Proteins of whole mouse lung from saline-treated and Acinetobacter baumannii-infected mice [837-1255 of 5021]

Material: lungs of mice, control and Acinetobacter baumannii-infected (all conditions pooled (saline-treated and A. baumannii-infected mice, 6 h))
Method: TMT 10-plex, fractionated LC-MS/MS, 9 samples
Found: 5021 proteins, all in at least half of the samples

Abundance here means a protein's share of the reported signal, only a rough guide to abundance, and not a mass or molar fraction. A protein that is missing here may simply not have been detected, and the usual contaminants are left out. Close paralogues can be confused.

| Rank | Symbol | Name | Amount (ppm) |
| --- | --- | --- | --- |
| 837 | Dnpep | Aspartyl aminopeptidase | 290 |
| 838 | Klc4 | Kinesin light chain 4 | 290 |
| 839 | Psmd3 | 26S proteasome non-ATPase regulatory subunit 3 | 290 |
| 840 | Psma5 | Proteasome subunit alpha type-5 | 290 |
| 841 | Prmt1 | Protein arginine N-methyltransferase 1 | 290 |
| 842 | Jcad | Junctional cadherin 5-associated protein | 290 |
| 843 | Eif2s2 | Eukaryotic translation initiation factor 2 subunit 2 | 290 |
| 844 | Phldb2 | Pleckstrin homology-like domain family B member 2 | 290 |
| 845 | Apoe | Apolipoprotein E | 290 |
| 846 | Eps8l2 | Epidermal growth factor receptor kinase substrate 8-like protein 2 | 290 |
| 847 | Clint1 | Clathrin interactor 1 | 290 |
| 848 | Strap | Serine-threonine kinase receptor-associated protein | 290 |
| 849 | Dock4 | Dedicator of cytokinesis protein 4 | 290 |
| 850 | Alad | Delta-aminolevulinic acid dehydratase | 290 |
| 851 | Appl2 | DCC-interacting protein 13-beta | 290 |
| 852 | Cycs | Cytochrome c, somatic | 290 |
| 853 | Nrp1 | Neuropilin-1 | 290 |
| 854 | Arhgef1 | Rho guanine nucleotide exchange factor 1 | 290 |
| 855 | Mrc1 | Macrophage mannose receptor 1 | 290 |
| 856 | Prpf40a | Pre-mRNA-processing factor 40 homolog A | 290 |
| 857 | Uba2 | SUMO-activating enzyme subunit 2 | 290 |
| 858 | Atp5po | ATP synthase peripheral stalk subunit OSCP, mitochondrial | 290 |
| 859 | Cast | Calpastatin | 290 |
| 860 | Srrt | Serrate RNA effector molecule homolog | 290 |
| 861 | Dhx15 | ATP-dependent RNA helicase DHX15 | 290 |
| 862 | Dld | Dihydrolipoyl dehydrogenase, mitochondrial | 290 |
| 863 | Acad8 | Isobutyryl-CoA dehydrogenase, mitochondrial | 290 |
| 864 | Stk4 | Serine/threonine-protein kinase 4 | 290 |
| 865 | Cd2ap | CD2-associated protein | 290 |
| 866 | Hnrnpa0 | Heterogeneous nuclear ribonucleoprotein A0 | 280 |
| 867 | Clic3 | Chloride intracellular channel protein 3 | 280 |
| 868 | Bpgm | Bisphosphoglycerate mutase | 280 |
| 869 | Lum | Lumican | 280 |
| 870 | Atp2b4 | Plasma membrane calcium-transporting ATPase 4 | 280 |
| 871 | Pitrm1 | Presequence protease, mitochondrial | 280 |
| 872 | Rad23b | UV excision repair protein RAD23 homolog B | 280 |
| 873 | Snx1 | Sorting nexin-1 | 280 |
| 874 | Sipa1 | Signal-induced proliferation-associated protein 1 | 280 |
| 875 | Uqcrc1 | Cytochrome b-c1 complex subunit 1, mitochondrial | 280 |
| 876 | Manf | Mesencephalic astrocyte-derived neurotrophic factor | 280 |
| 877 | Arpc4 | Actin-related protein 2/3 complex subunit 4 | 280 |
| 878 | Spr | Sepiapterin reductase | 280 |
| 879 | Mb | Myoglobin | 280 |
| 880 | Psmd11 | 26S proteasome non-ATPase regulatory subunit 11 | 280 |
| 881 | Rab2a | Ras-related protein Rab-2A | 280 |
| 882 | Eif3b | Eukaryotic translation initiation factor 3 subunit B | 280 |
| 883 | Gsta4 | Glutathione S-transferase A4 | 280 |
| 884 | Pald1 | Paladin | 280 |
| 885 | Ruvbl1 | RuvB-like 1 | 280 |
| 886 | Bphl | Serine hydrolase BPHL | 280 |
| 887 | Ptk2 | Focal adhesion kinase 1 | 280 |
| 888 | Sod2 | Superoxide dismutase [Mn], mitochondrial | 280 |
| 889 | Kank3 | KN motif and ankyrin repeat domain-containing protein 3 | 280 |
| 890 | Eps15 | Epidermal growth factor receptor substrate 15 | 280 |
| 891 | Mat2a | S-adenosylmethionine synthase isoform type-2 | 280 |
| 892 | Luzp1 | Leucine zipper protein 1 | 280 |
| 893 | Parp1 | Poly [ADP-ribose] polymerase 1 | 280 |
| 894 | Akap13 | A-kinase anchor protein 13 | 280 |
| 895 | S100a13 | Protein S100-A13 | 280 |
| 896 | Col14a1 | Collagen alpha-1(XIV) chain | 280 |
| 897 | Lonp1 | Lon protease homolog, mitochondrial | 280 |
| 898 | Dnajc3 | DnaJ homolog subfamily C member 3 | 280 |
| 899 | Dlst | Dihydrolipoyllysine-residue succinyltransferase component of 2-oxoglutarate dehydrogenase complex, mitochondrial | 280 |
| 900 | Ykt6 | Synaptobrevin homolog YKT6 | 280 |
| 901 | Rab6a | Ras-related protein Rab-6A | 270 |
| 902 | Prpf6 | Pre-mRNA-processing factor 6 | 270 |
| 903 | Reck | Reversion-inducing cysteine-rich protein with Kazal motifs | 270 |
| 904 | Spag9 | C-Jun-amino-terminal kinase-interacting protein 4 | 270 |
| 905 | Esyt2 | Extended synaptotagmin-2 | 270 |
| 906 | Npc2 | NPC intracellular cholesterol transporter 2 | 270 |
| 907 | Alyref/Alyref2 | THO complex subunit 4 | 270 |
| 908 | Hip1r | Huntingtin-interacting protein 1-related protein | 270 |
| 909 | Lap3 | Cytosol aminopeptidase | 270 |
| 910 | Vps33b | Vacuolar protein sorting-associated protein 33B | 270 |
| 911 | Plcg1 | 1-phosphatidylinositol 4,5-bisphosphate phosphodiesterase gamma-1 | 270 |
| 912 | Trim28 | Transcription intermediary factor 1-beta | 270 |
| 913 | Daam1 | Disheveled-associated activator of morphogenesis 1 | 270 |
| 914 | Wdr11 | WD repeat-containing protein 11 | 270 |
| 915 | Akap9 | A-kinase anchor protein 9 | 270 |
| 916 | Acadm | Medium-chain specific acyl-CoA dehydrogenase, mitochondrial | 270 |
| 917 | Akr1c14 | 3-alpha-hydroxysteroid dehydrogenase type 1 | 270 |
| 918 | Eml2 | Echinoderm microtubule-associated protein-like 2 | 270 |
| 919 | A1bg | Alpha-1B-glycoprotein | 270 |
| 920 | Rhog | Rho-related GTP-binding protein RhoG | 270 |
| 921 | Nup133 | Nuclear pore complex protein Nup133 | 270 |
| 922 | Ptprc | Receptor-type tyrosine-protein phosphatase C | 270 |
| 923 | Acss1 | Acetyl-coenzyme A synthetase 2-like, mitochondrial | 270 |
| 924 | F13a1 | Coagulation factor XIII A chain | 270 |
| 925 | Impa1 | Inositol monophosphatase 1 | 270 |
| 926 | Etfb | Electron transfer flavoprotein subunit beta | 270 |
| 927 | Ankfy1 | Rabankyrin-5 | 270 |
| 928 | Aldh4a1 | Delta-1-pyrroline-5-carboxylate dehydrogenase, mitochondrial | 270 |
| 929 | Nes | Nestin | 270 |
| 930 | Inhca | Inhibitor of carbonic anhydrase | 270 |
| 931 | Capns1 | Calpain small subunit 1 | 260 |
| 932 | Man2c1 | Alpha-mannosidase 2C1 | 260 |
| 933 | Oat | Ornithine aminotransferase, mitochondrial | 260 |
| 934 | Sec23a | Protein transport protein Sec23A | 260 |
| 935 | Oxct1 | Succinyl-CoA:3-ketoacid coenzyme A transferase 1, mitochondrial | 260 |
| 936 | Blvrb | Flavin reductase (NADPH) | 260 |
| 937 | Pkp2 | Plakophilin-2 | 260 |
| 938 | Tspan8 | Tetraspanin-8 | 260 |
| 939 | Hook3 | Protein Hook homolog 3 | 260 |
| 940 | Rpl24 | Large ribosomal subunit protein eL24 | 260 |
| 941 | Erlin2 | Erlin-2 | 260 |
| 942 | Exoc4 | Exocyst complex component 4 | 260 |
| 943 | Adam10 | Disintegrin and metalloproteinase domain-containing protein 10 | 260 |
| 944 | Cdc42bpg | Serine/threonine-protein kinase MRCK gamma | 260 |
| 945 | Fus | RNA-binding protein FUS | 260 |
| 946 | Hpcal1 | Hippocalcin-like protein 1 | 260 |
| 947 | Abi1 | Abl interactor 1 | 260 |
| 948 | Cbr3 | Carbonyl reductase [NADPH] 3 | 260 |
| 949 | Dazap1 | DAZ-associated protein 1 | 260 |
| 950 | Dmd | Dystrophin | 260 |
| 951 | Ppp3ca | Protein phosphatase 3 catalytic subunit alpha | 260 |
| 952 | Fkbp2 | Peptidyl-prolyl cis-trans isomerase FKBP2 | 260 |
| 953 | Nucb1 | Nucleobindin-1 | 260 |
| 954 | Ube2o | (E3-independent) E2 ubiquitin-conjugating enzyme UBE2O | 260 |
| 955 | Nomo1 | BOS complex subunit NOMO1 | 260 |
| 956 | Golgb1 | Golgi autoantigen, golgin subfamily b, macrogolgin 1 | 260 |
| 957 | Acsl4 | Long-chain-fatty-acid--CoA ligase 4 | 260 |
| 958 | Acot1 | Acyl-coenzyme A thioesterase 1 | 260 |
| 959 | Cnpy2 | Protein canopy homolog 2 | 260 |
| 960 | Tubb5 | Tubulin beta-5 chain | 260 |
| 961 | Suclg1 | Succinate--CoA ligase [ADP/GDP-forming] subunit alpha, mitochondrial | 260 |
| 962 | Idh3b | Isocitrate dehydrogenase | 260 |
| 963 | Stxbp1 | Syntaxin-binding protein 1 | 260 |
| 964 | Pfdn2 | Prefoldin subunit 2 | 260 |
| 965 | Tes | Testin | 260 |
| 966 | Camp | Cathelicidin antimicrobial peptide | 250 |
| 967 | Hspa2 | Heat shock-related 70 kDa protein 2 | 250 |
| 968 | Psmc4 | 26S proteasome regulatory subunit 6B | 250 |
| 969 | Trap1 | Heat shock protein 75 kDa, mitochondrial | 250 |
| 970 | Atp6v1b2 | V-type proton ATPase subunit B, brain isoform | 250 |
| 971 | Atp6v1e1 | V-type proton ATPase subunit E 1 | 250 |
| 972 | Capg | Macrophage-capping protein | 250 |
| 973 | Snrnp70 | U1 small nuclear ribonucleoprotein 70 kDa | 250 |
| 974 | Prkag1 | 5'-AMP-activated protein kinase subunit gamma-1 | 250 |
| 975 | Tpp2 | Tripeptidyl-peptidase 2 | 250 |
| 976 | Stag2 | Cohesin subunit SA-2 | 250 |
| 977 | Adss2 | Adenylosuccinate synthetase isozyme 2 | 250 |
| 978 | Appl1 | DCC-interacting protein 13-alpha | 250 |
| 979 | Mpp1 | 55 kDa erythrocyte membrane protein | 250 |
| 980 | Sars1 | Serine--tRNA ligase, cytoplasmic | 250 |
| 981 | Rab18 | Ras-related protein Rab-18 | 250 |
| 982 | Myadm | Myeloid-associated differentiation marker | 250 |
| 983 | Csde1 | Cold shock domain-containing protein E1 | 250 |
| 984 | Stk24 | Serine/threonine-protein kinase 24 | 250 |
| 985 | Itgav | Integrin alpha-V | 250 |
| 986 | Atp5pb | ATP synthase peripheral stalk subunit b, mitochondrial | 250 |
| 987 | Psma4 | Proteasome subunit alpha type-4 | 250 |
| 988 | H6pd | GDH/6PGL endoplasmic bifunctional protein | 250 |
| 989 | Arpc1b | Actin-related protein 2/3 complex subunit 1B | 250 |
| 990 | Trappc8 | Trafficking protein particle complex 8 | 250 |
| 991 | Eppk1 | Epiplakin | 250 |
| 992 | Usp5 | Ubiquitin carboxyl-terminal hydrolase 5 | 250 |
| 993 | Qki | KH domain-containing RNA-binding protein QKI | 250 |
| 994 | Ckb | Creatine kinase B-type | 250 |
| 995 | Gsr | Glutathione reductase, mitochondrial | 250 |
| 996 | Ncf2 | Neutrophil cytosol factor 2 | 250 |
| 997 | Cobll1 | Cordon-bleu protein-like 1 | 250 |
| 998 | Itga2b | Integrin alpha-IIb | 250 |
| 999 | Otub1 | Ubiquitin thioesterase OTUB1 | 250 |
| 1000 | Atp1b1 | Sodium/potassium-transporting ATPase subunit beta-1 | 250 |
| 1001 | Coro7 | Coronin-7 | 250 |
| 1002 | Rala | Ras-related protein Ral-A | 250 |
| 1003 | Stmn1 | Stathmin | 250 |
| 1004 | Rpl34 | Large ribosomal subunit protein eL34 | 250 |
| 1005 | Chmp5 | Charged multivesicular body protein 5 | 250 |
| 1006 | Rbbp9 | Serine hydrolase RBBP9 | 250 |
| 1007 | Tpd52l2 | Tumor protein D54 | 250 |
| 1008 | Gvin1 | Interferon-induced very large GTPase 1 | 250 |
| 1009 | Ipo5 | Importin-5 | 250 |
| 1010 | Usp7 | Ubiquitin carboxyl-terminal hydrolase 7 | 250 |
| 1011 | Oxsr1 | Serine/threonine-protein kinase OSR1 | 250 |
| 1012 | Aox3 | Aldehyde oxidase 3 | 250 |
| 1013 | Sub1 | Activated RNA polymerase II transcriptional coactivator p15 | 250 |
| 1014 | Snrpd2 | Small nuclear ribonucleoprotein Sm D2 | 250 |
| 1015 | Pals1 | Protein PALS1 | 250 |
| 1016 | Cd93 | Complement component C1q receptor | 250 |
| 1017 | Eif5b | Eukaryotic translation initiation factor 5B | 240 |
| 1018 | Acad9 | Complex I assembly factor ACAD9, mitochondrial | 240 |
| 1019 | Naa15 | N-alpha-acetyltransferase 15, NatA auxiliary subunit | 240 |
| 1020 | Slco2a1 | Solute carrier organic anion transporter family member 2A1 | 240 |
| 1021 | Nck1 | SH2/SH3 adapter protein Nck1 | 240 |
| 1022 | Ccdc47 | PAT complex subunit CCDC47 | 240 |
| 1023 | Crip1 | Cysteine-rich protein 1 | 240 |
| 1024 | Rpl11 | Large ribosomal subunit protein uL5 | 240 |
| 1025 | Ube2l3 | Ubiquitin-conjugating enzyme E2 L3 | 240 |
| 1026 | Serpinc1 | Antithrombin-III | 240 |
| 1027 | Acot7 | Cytosolic acyl coenzyme A thioester hydrolase | 240 |
| 1028 | Phb2 | Prohibitin-2 | 240 |
| 1029 | Mtap | S-methyl-5'-thioadenosine phosphorylase | 240 |
| 1030 | Pon3 | Serum paraoxonase/lactonase 3 | 240 |
| 1031 | Dnaja2 | DnaJ homolog subfamily A member 2 | 240 |
| 1032 | Serping1 | Plasma protease C1 inhibitor | 240 |
| 1033 | Rps6ka1 | Ribosomal protein S6 kinase alpha-1 | 240 |
| 1034 | Gpx3 | Glutathione peroxidase 3 | 240 |
| 1035 | Aldh3b1 | Aldehyde dehydrogenase family 3 member B1 | 240 |
| 1036 | Psmc1 | 26S proteasome regulatory subunit 4 | 240 |
| 1037 | Mars1 | Methionine--tRNA ligase, cytoplasmic | 240 |
| 1038 | Cox4i1 | Cytochrome c oxidase subunit 4 isoform 1, mitochondrial | 240 |
| 1039 | Glul | Glutamine synthetase | 240 |
| 1040 | Fabp3 | Fatty acid-binding protein, heart | 240 |
| 1041 | Farp1 | FERM, ARHGEF and pleckstrin domain-containing protein 1 | 240 |
| 1042 | Ca1 | Carbonic anhydrase 1 | 240 |
| 1043 | Tbcd | Tubulin-specific chaperone D | 240 |
| 1044 | Pmm2 | Phosphomannomutase 2 | 240 |
| 1045 | Afm | Afamin | 240 |
| 1046 | Tsn | Translin | 240 |
| 1047 | Sod3 | Extracellular superoxide dismutase [Cu-Zn] | 240 |
| 1048 | Rps5 | Small ribosomal subunit protein uS7 | 240 |
| 1049 | Cspg4 | Chondroitin sulfate proteoglycan 4 | 240 |
| 1050 | Tmem43 | Transmembrane protein 43 | 240 |
| 1051 | Psip1 | PC4 and SFRS1-interacting protein | 240 |
| 1052 | Clu | Clusterin | 240 |
| 1053 | H2ax | Histone H2AX | 240 |
| 1054 | Rab11fip1 | Rab11 family-interacting protein 1 | 240 |
| 1055 | Asah1 | Acid ceramidase | 240 |
| 1056 | Trip10 | Cdc42-interacting protein 4 | 240 |
| 1057 | Cnn1 | Calponin-1 | 240 |
| 1058 | Paics | Bifunctional phosphoribosylaminoimidazole carboxylase/phosphoribosylaminoimidazole succinocarboxamide synthetase | 240 |
| 1059 | Asl | Argininosuccinate lyase | 230 |
| 1060 | Serpinb1a | Leukocyte elastase inhibitor A | 230 |
| 1061 | Ank3 | Ankyrin-3 | 230 |
| 1062 | Safb | Scaffold attachment factor B1 | 230 |
| 1063 | Hnrnpc | Heterogeneous nuclear ribonucleoproteins C1/C2 | 230 |
| 1064 | 4931406C07Rik | Ester hydrolase C11orf54 homolog | 230 |
| 1065 | Stxbp3 | Syntaxin-binding protein 3 | 230 |
| 1066 | Prkcsh | Glucosidase 2 subunit beta | 230 |
| 1067 | Glrx3 | Glutaredoxin-3 | 230 |
| 1068 | Rbbp4 | Histone-binding protein RBBP4 | 230 |
| 1069 | Cyb5a | Cytochrome b5 | 230 |
| 1070 | Entpd1 | Ectonucleoside triphosphate diphosphohydrolase 1 | 230 |
| 1071 | Map7d1 | MAP7 domain-containing protein 1 | 230 |
| 1072 | Nherf1 | Na(+)/H(+) exchange regulatory cofactor NHE-RF1 | 230 |
| 1073 | Ctsh | Pro-cathepsin H | 230 |
| 1074 | Dock8 | Dedicator of cytokinesis protein 8 | 230 |
| 1075 | Ralbp1 | RalA-binding protein 1 | 230 |
| 1076 | Hars1 | Histidine--tRNA ligase, cytoplasmic | 230 |
| 1077 | Slc12a4 | Solute carrier family 12 member 4 | 230 |
| 1078 | Ptpn23 | Tyrosine-protein phosphatase non-receptor type 23 | 230 |
| 1079 | Ago2 | Protein argonaute-2 | 230 |
| 1080 | Rabgap1 | Rab GTPase-activating protein 1 | 230 |
| 1081 | Mpp2 | MAGUK p55 subfamily member 2 | 230 |
| 1082 | Arrb1 | Beta-arrestin-1 | 230 |
| 1083 | Eif1ax | Eukaryotic translation initiation factor 1A, X-chromosomal | 230 |
| 1084 | Pon1 | Serum paraoxonase/arylesterase 1 | 230 |
| 1085 | Mmut | Methylmalonyl-CoA mutase, mitochondrial | 230 |
| 1086 | Cab39 | Calcium-binding protein 39 | 230 |
| 1087 | Api5 | Apoptosis inhibitor 5 | 230 |
| 1088 | Anpep | Aminopeptidase N | 230 |
| 1089 | Akr7a2 | Aflatoxin B1 aldehyde reductase member 2 | 230 |
| 1090 | Serpinf1 | Pigment epithelium-derived factor | 230 |
| 1091 | Napa | Alpha-soluble NSF attachment protein | 230 |
| 1092 | Ccdc90b | Coiled-coil domain-containing protein 90B, mitochondrial | 230 |
| 1093 | Tcerg1 | Transcription elongation regulator 1 | 230 |
| 1094 | Psme2 | Proteasome activator complex subunit 2 | 230 |
| 1095 | Rcn1 | Reticulocalbin-1 | 230 |
| 1096 | Aldh1a7 | Aldehyde dehydrogenase, cytosolic 1 | 230 |
| 1097 | Cdc42 | Cell division control protein 42 homolog | 230 |
| 1098 | Pcdh1 | Protocadherin 1 | 230 |
| 1099 | Ndufa4 | Cytochrome c oxidase subunit NDUFA4 | 230 |
| 1100 | Gys1 | Glycogen [starch] synthase, muscle | 230 |
| 1101 | Gss | Glutathione synthetase | 230 |
| 1102 | Stt3a | Dolichyl-diphosphooligosaccharide--protein glycosyltransferase subunit STT3A | 220 |
| 1103 | Eif3h | Eukaryotic translation initiation factor 3 subunit H | 220 |
| 1104 | Cherp | Calcium homeostasis endoplasmic reticulum protein | 220 |
| 1105 | Itm2b | Integral membrane protein 2B | 220 |
| 1106 | Cask | Peripheral plasma membrane protein CASK | 220 |
| 1107 | Vtn | Vitronectin | 220 |
| 1108 | Ap3d1 | AP-3 complex subunit delta-1 | 220 |
| 1109 | Ech1 | Delta(3,5)-Delta(2,4)-dienoyl-CoA isomerase, mitochondrial | 220 |
| 1110 | Stx7 | Syntaxin-7 | 220 |
| 1111 | Hnrnpll | Heterogeneous nuclear ribonucleoprotein L-like | 220 |
| 1112 | H2-K1 | H-2 class I histocompatibility antigen, K-D alpha chain | 220 |
| 1113 | Erc1 | ELKS/Rab6-interacting/CAST family member 1 | 220 |
| 1114 | U2af2 | Splicing factor U2AF 65 kDa subunit | 220 |
| 1115 | Rps12 | Small ribosomal subunit protein eS12 | 220 |
| 1116 | Mtarc2 | Mitochondrial amidoxime reducing component 2 | 220 |
| 1117 | Lmcd1 | LIM and cysteine-rich domains protein 1 | 220 |
| 1118 | Sugt1 | Protein SGT1 homolog | 220 |
| 1119 | Aip | AH receptor-interacting protein | 220 |
| 1120 | Mfge8 | Lactadherin | 220 |
| 1121 | Ppp1r7 | Protein phosphatase 1 regulatory subunit 7 | 220 |
| 1122 | Mospd2 | Motile sperm domain-containing protein 2 | 220 |
| 1123 | Arf1/Arf3 | ADP-ribosylation factor 1 | 220 |
| 1124 | Vwa8 | von Willebrand factor A domain-containing protein 8 | 220 |
| 1125 | Ahcyl2 | Putative adenosylhomocysteinase 3 | 220 |
| 1126 | Itpr1 | Inositol 1,4,5-trisphosphate-gated calcium channel ITPR1 | 220 |
| 1127 | Erp44 | Endoplasmic reticulum resident protein 44 | 220 |
| 1128 | Ahsg | Alpha-2-HS-glycoprotein | 220 |
| 1129 | Cul5 | Cullin-5 | 220 |
| 1130 | Letm1 | Mitochondrial proton/calcium exchanger protein | 220 |
| 1131 | C7 | Complement component C7 | 220 |
| 1132 | Rab1b | Ras-related protein Rab-1B | 220 |
| 1133 | Rps19 | Small ribosomal subunit protein eS19 | 220 |
| 1134 | Eif4b | Eukaryotic translation initiation factor 4B | 220 |
| 1135 | Mapk1 | Mitogen-activated protein kinase 1 | 220 |
| 1136 | Efemp1 | EGF-containing fibulin-like extracellular matrix protein 1 | 220 |
| 1137 | Cse1l | Exportin-2 | 220 |
| 1138 | Psmd6 | 26S proteasome non-ATPase regulatory subunit 6 | 220 |
| 1139 | Adh5 | Alcohol dehydrogenase class-3 | 220 |
| 1140 | Casp8 | Caspase-8 | 220 |
| 1141 | Mmp9 | Matrix metalloproteinase-9 | 220 |
| 1142 | Scfd1 | Sec1 family domain-containing protein 1 | 220 |
| 1143 | Xrn2 | 5'-3' exoribonuclease 2 | 220 |
| 1144 | Ywhab | 14-3-3 protein beta/alpha | 220 |
| 1145 | Tmod1 | Tropomodulin-1 | 220 |
| 1146 | Ighg | Ighg protein | 220 |
| 1147 | Eml4 | Echinoderm microtubule-associated protein-like 4 | 220 |
| 1148 | Macroh2a2 | Core histone macro-H2A.2 | 220 |
| 1149 | Etf1 | Eukaryotic peptide chain release factor subunit 1 | 220 |
| 1150 | Timm50 | Mitochondrial import inner membrane translocase subunit TIM50 | 220 |
| 1151 | Prelp | Prolargin | 220 |
| 1152 | Gars1 | Glycine--tRNA ligase | 220 |
| 1153 | Sae1 | SUMO-activating enzyme subunit 1 | 220 |
| 1154 | Eps15l1 | Epidermal growth factor receptor substrate 15-like 1 | 220 |
| 1155 | Ppfibp1 | Liprin-beta-1 | 210 |
| 1156 | Inpp5a | Inositol polyphosphate-5-phosphatase A | 210 |
| 1157 | Cul2 | Cullin-2 | 210 |
| 1158 | Ilf3 | Interleukin enhancer-binding factor 3 | 210 |
| 1159 | Abcf1 | ATP-binding cassette sub-family F member 1 | 210 |
| 1160 | Stom | Stomatin | 210 |
| 1161 | Rps15a | Small ribosomal subunit protein uS8 | 210 |
| 1162 | Cfl2 | Cofilin-2 | 210 |
| 1163 | Lman2 | Vesicular integral-membrane protein VIP36 | 210 |
| 1164 | Azgp1 | Zinc-alpha-2-glycoprotein | 210 |
| 1165 | Cltb | Clathrin light chain B | 210 |
| 1166 | Abce1 | ATP-binding cassette sub-family E member 1 | 210 |
| 1167 | Ddi2 | Protein DDI1 homolog 2 | 210 |
| 1168 | Inpp5b | Type II inositol 1,4,5-trisphosphate 5-phosphatase | 210 |
| 1169 | Myo1g | Unconventional myosin-Ig | 210 |
| 1170 | Rangap1 | Ran GTPase-activating protein 1 | 210 |
| 1171 | Psma7 | Proteasome subunit alpha type-7 | 210 |
| 1172 | Txlna | Alpha-taxilin | 210 |
| 1173 | Slc12a2 | Solute carrier family 12 member 2 | 210 |
| 1174 | Acox1 | Peroxisomal acyl-coenzyme A oxidase 1 | 210 |
| 1175 | Gpt | Alanine aminotransferase 1 | 210 |
| 1176 | Erp29 | Endoplasmic reticulum resident protein 29 | 210 |
| 1177 | Acadsb | Short/branched chain specific acyl-CoA dehydrogenase, mitochondrial | 210 |
| 1178 | Vapb | Vesicle-associated membrane protein-associated protein B | 210 |
| 1179 | Clasp2 | CLIP-associating protein 2 | 210 |
| 1180 | Ubtf | Nucleolar transcription factor 1 | 210 |
| 1181 | Ganc | Neutral alpha-glucosidase C | 210 |
| 1182 | Dag1 | Dystroglycan 1 | 210 |
| 1183 | Lman1 | Protein ERGIC-53 | 210 |
| 1184 | Elavl1 | ELAV-like protein 1 | 210 |
| 1185 | Sec22b | Vesicle-trafficking protein SEC22b | 210 |
| 1186 | Prxl2a | Peroxiredoxin-like 2A | 210 |
| 1187 | Triobp | TRIO and F-actin-binding protein | 210 |
| 1188 | Podxl | Podocalyxin | 210 |
| 1189 | F11r | Junctional adhesion molecule A | 210 |
| 1190 | Impdh1 | Inosine-5'-monophosphate dehydrogenase 1 | 210 |
| 1191 | Pds5a | Sister chromatid cohesion protein PDS5 homolog A | 210 |
| 1192 | Usp4 | Ubiquitin carboxyl-terminal hydrolase 4 | 210 |
| 1193 | Nop56 | Nucleolar protein 56 | 210 |
| 1194 | Rabep2 | Rab GTPase-binding effector protein 2 | 210 |
| 1195 | Exoc7 | Exocyst complex component 7 | 210 |
| 1196 | Abcf2 | ATP-binding cassette sub-family F member 2 | 210 |
| 1197 | Plaa | Phospholipase A-2-activating protein | 210 |
| 1198 | Efhd2 | EF-hand domain-containing protein D2 | 210 |
| 1199 | Rpl23a | Large ribosomal subunit protein uL23 | 210 |
| 1200 | Mtor | Serine/threonine-protein kinase mTOR | 210 |
| 1201 | Ube2n | Ubiquitin-conjugating enzyme E2 N | 210 |
| 1202 | Timm44 | Mitochondrial import inner membrane translocase subunit TIM44 | 210 |
| 1203 | Bin2 | Bridging integrator 2 | 210 |
| 1204 | Srsf7 | Serine/arginine-rich splicing factor 7 | 210 |
| 1205 | Psmd5 | 26S proteasome non-ATPase regulatory subunit 5 | 210 |
| 1206 | Eng | Endoglin | 210 |
| 1207 | Mink1 | Misshapen-like kinase 1 | 210 |
| 1208 | Pcnt | Pericentrin | 210 |
| 1209 | Gapvd1 | GTPase-activating protein and VPS9 domain-containing protein 1 | 210 |
| 1210 | Capza2 | F-actin-capping protein subunit alpha-2 | 210 |
| 1211 | Col3a1 | Collagen alpha-1(III) chain | 210 |
| 1212 | Gyg1 | Glycogenin-1 | 210 |
| 1213 | Cox6b1 | Cytochrome c oxidase subunit 6B1 | 210 |
| 1214 | Ttll12 | Tubulin--tyrosine ligase-like protein 12 | 210 |
| 1215 | Decr1 | 2,4-dienoyl-CoA reductase [(3E)-enoyl-CoA-producing], mitochondrial | 210 |
| 1216 | Sord | Sorbitol dehydrogenase | 210 |
| 1217 | Gbp7 | Guanylate-binding protein 7 | 210 |
| 1218 | Serpina3n | Serine protease inhibitor A3N | 210 |
| 1219 | Actl6a | Actin-like protein 6A | 210 |
| 1220 | Ttr | Transthyretin | 210 |
| 1221 | Igkc | Kappa light chain | 210 |
| 1222 | Fblim1 | Filamin-binding LIM protein 1 | 210 |
| 1223 | Dnajb4 | DnaJ homolog subfamily B member 4 | 210 |
| 1224 | Tecr | Very-long-chain enoyl-CoA reductase | 210 |
| 1225 | Atp6v0d1 | V-type proton ATPase subunit d 1 | 210 |
| 1226 | Nans | N-acetylneuraminate-9-phosphate synthase | 210 |
| 1227 | Vps26b | Vacuolar protein sorting-associated protein 26B | 210 |
| 1228 | Ndufa9 | NADH dehydrogenase [ubiquinone] 1 alpha subcomplex subunit 9, mitochondrial | 210 |
| 1229 | Dhrs4 | Dehydrogenase/reductase SDR family member 4 | 210 |
| 1230 | Cpt2 | Carnitine O-palmitoyltransferase 2, mitochondrial | 210 |
| 1231 | Efnb2 | Ephrin-B2 | 210 |
| 1232 | Rras | Ras-related protein R-Ras | 200 |
| 1233 | Cryab | Alpha-crystallin B chain | 200 |
| 1234 | Arhgef2 | Rho guanine nucleotide exchange factor 2 | 200 |
| 1235 | Cep135 | Centrosomal protein of 135 kDa | 200 |
| 1236 | Fubp1 | Far upstream element-binding protein 1 | 200 |
| 1237 | Smarcc2 | SWI/SNF complex subunit SMARCC2 | 200 |
| 1238 | Plpbp | Pyridoxal phosphate homeostasis protein | 200 |
| 1239 | Syk | Tyrosine-protein kinase SYK | 200 |
| 1240 | Myom2 | Myomesin-2 | 200 |
| 1241 | Rps11 | Small ribosomal subunit protein uS17 | 200 |
| 1242 | Hsd17b10 | 3-hydroxyacyl-CoA dehydrogenase type-2 | 200 |
| 1243 | Cacna2d1 | Voltage-dependent calcium channel subunit alpha-2/delta-1 | 200 |
| 1244 | Plcd1 | 1-phosphatidylinositol 4,5-bisphosphate phosphodiesterase delta-1 | 200 |
| 1245 | M6pr | Cation-dependent mannose-6-phosphate receptor | 200 |
| 1246 | Sec23b | Protein transport protein Sec23B | 200 |
| 1247 | Rufy1 | RUN and FYVE domain-containing protein 1 | 200 |
| 1248 | Numb | Protein numb homolog | 200 |
| 1249 | Apip | Methylthioribulose-1-phosphate dehydratase | 200 |
| 1250 | Lrrfip2 | Leucine-rich repeat flightless-interacting protein 2 | 200 |
| 1251 | Rpl10a | Large ribosomal subunit protein uL1 | 200 |
| 1252 | Sun2 | SUN domain-containing protein 2 | 200 |
| 1253 | Parp3 | Protein mono-ADP-ribosyltransferase PARP3 | 200 |
| 1254 | C9 | Complement component C9 | 200 |
| 1255 | Dpep1 | Dipeptidase 1 | 200 |